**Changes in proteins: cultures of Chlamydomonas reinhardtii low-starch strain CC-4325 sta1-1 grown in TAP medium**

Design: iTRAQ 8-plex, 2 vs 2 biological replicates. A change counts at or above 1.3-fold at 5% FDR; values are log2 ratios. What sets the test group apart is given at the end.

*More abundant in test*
Glycerol-3-phosphate dehydrogenase (CHLREDRAFT_146945): +0.8, 2/2 agree, q=0.01; Low-CO2-inducible protein (LCI23): +0.7, 2/2 agree, q=0.01; Histone H2B (HTB38): +0.7, 2/2 agree, q=0.01; Uncharacterized protein (CHLREDRAFT_190192): +0.7, 2/2 agree, q=0.02; Putative uncharacterized protein (CHLREDRAFT_192823): +0.6, 2/2 agree, q=0.03; Mitochondrial NADH:ubiquinone oxidoreductase 18 kDa subunit (NUOB13): +0.6, 2/2 agree, q=0.02; Predicted protein (CHLREDRAFT_602): +0.6, 2/2 agree, q=0.04; Cell wall protein pherophorin-C24 (PHC24): +0.5, 2/2 agree, q=0.02; Predicted protein (CHLREDRAFT_187997): +0.5, 2/2 agree, q=0.02; Predicted protein (CHLREDRAFT_166267): +0.5, 2/2 agree, q=0.03; Predicted protein (CHLREDRAFT_190503): +0.5, 2/2 agree, q=0.03; 40S ribosomal protein S6 (RPS6): +0.5, 2/2 agree, q=0.04; Plastid ribosomal protein S13 (PRPS13): +0.4, 2/2 agree, q=0.05; Small ribosomal subunit protein eS1 (CHLREDRAFT_168484): +0.4, 2/2 agree, q=0.03.

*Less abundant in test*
Pherophorin-C5 protein (Q3HTK2): -0.9, 2/2 agree, q=0.003; Flagellar associated protein (FAP12): -0.8, 2/2 agree, q=0.01; Thylakoid lumen protein (CHLREDRAFT_205649): -0.7, 2/2 agree, q=0.02; Light-independent protochlorophyllide reductase subunit B (chlB): -0.6, 2/2 agree, q=0.03; Predicted protein (CHLREDRAFT_117386): -0.5, 2/2 agree, q=0.03; Gamma-glutamyl hydrolase (GGH2): -0.5, 2/2 agree, q=0.03; Fe-assimilating protein 2 (FEA2): -0.5, 2/2 agree, q=0.03; Thiamine thiazole synthase, chloroplastic (THI1): -0.5, 2/2 agree, q=0.02; NmrA-like domain-containing protein (CHLREDRAFT_132437): -0.4, 2/2 agree, q=0.04.

What differed: 0.2 M NaCl for 11 h vs onset of NaCl stress (0 h). The starch-deficient Chlamydomonas reinhardtii strain CC-4325 (sta1-1) was grown in TAP medium and then resuspended in medium with an extra 0.2 M NaCl. Cells sampled 11 h later are compared with cells taken at the moment of resuspension. The 11 h point was chosen to match early-log growth.

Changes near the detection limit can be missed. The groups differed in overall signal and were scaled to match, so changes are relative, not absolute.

Few proteins shift, and the changes are small. Glycerol-3-phosphate dehydrogenase and the low-CO2-inducible protein LCI23 rise, while pherophorin C5 and the flagellar protein FAP12 fall. Without an unsalted culture at 11 h, some of these changes may come from time in culture rather than salt.